**RPL23 – Large ribosomal subunit protein uL14 in Oryctolagus cuniculus [G1T6D1]**

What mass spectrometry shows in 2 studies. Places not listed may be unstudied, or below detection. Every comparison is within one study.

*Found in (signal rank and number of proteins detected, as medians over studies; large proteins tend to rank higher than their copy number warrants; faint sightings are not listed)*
• liver (Oryctolagus cuniculus with Rabbit haemorrhagic disease virus)	rank 160 of 1200 (1 study)
• liver	rank 230 of 1100 (1 study)
• heart left ventricle	rank 670 of 4300 (1 study)